# THRAP3, Uncharacterized protein in Gallus gallus [F1NY54]

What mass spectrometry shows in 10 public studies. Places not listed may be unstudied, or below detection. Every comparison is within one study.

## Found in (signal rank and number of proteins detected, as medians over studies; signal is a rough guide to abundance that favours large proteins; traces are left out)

  bursa of Fabricius (Gallus gallus with Reticuloendotheliosis virus)  no. 120 of 5600 (1 study)
  midbrain  no. 290 of 5800 (1 study)
  DT40 cells  no. 480 of 5100 (2 studies, 290 to 670)
  embryonic fibroblasts  no. 350 of 2300 (1 study)
  brain  no. 860 of 6300 (1 study)
  chondrogenic micromass culture  no. 890 of 5900 (1 study)
  liver  no. 1600 of 5300 (1 study)

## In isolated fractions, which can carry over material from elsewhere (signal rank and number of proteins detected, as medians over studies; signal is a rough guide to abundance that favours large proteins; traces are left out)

  DT40 cells, chromatin  no. 81 of 4200 (1 study)

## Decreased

  chondrogenic micromass cultures from chicken embryonic limb bud chondroprogenitor cells; day 15 vs day 1 of chondrogenic culture: 2.2x (n=3)
  chondrogenic micromass cultures from chicken embryonic limb bud chondroprogenitor cells; day 6 vs day 1 of chondrogenic culture: 3.4x (n=3)

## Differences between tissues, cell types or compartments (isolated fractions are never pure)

  Gallus gallus embryo cells; migrasomes (collagen) vs cell body: 4.1x lower (n=3)
  Gallus gallus embryo cells; migrasomes (trypsin) vs cell body: 4x lower (n=2)

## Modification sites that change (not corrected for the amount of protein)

  S119 phosphorylation (F1NY54): chicken embryos (blastoderm); 4 h incubation at 37.8 °C vs diapause: 1.4x higher (n=3)
  S243 phosphorylation (F1NY54): chicken embryos (blastoderm); 4 h incubation at 37.8 °C vs diapause: 1.6x higher (n=3)
  S248 phosphorylation (F1NY54): chicken embryos (blastoderm); diapause (cold storage at 16 °C for about a week) vs fresh: 1.3x lower (n=3)
  S253 phosphorylation (F1NY54): chicken embryos (blastoderm); 4 h incubation at 37.8 °C vs diapause: 1.4x higher (n=3)
  S320 phosphorylation (F1NY54): chicken embryos (blastoderm); cold storage at 16 °C for 1 day vs fresh: 1.3x higher (n=3)
  S320 phosphorylation (F1NY54): chicken embryos (blastoderm); diapause (cold storage at 16 °C for about a week) vs fresh: 1.4x higher (n=3)
  S684 phosphorylation (F1NY54): chicken embryos (blastoderm); 4 h incubation at 37.8 °C vs diapause: 1.4x higher (n=3)
  S694 phosphorylation (F1NY54): chicken embryos (blastoderm); diapause (cold storage at 16 °C for about a week) vs fresh: 1.4x lower (n=3)
  S694 phosphorylation (F1NY54): chicken embryos (blastoderm); 4 h incubation at 37.8 °C vs diapause: 1.8x higher (n=3)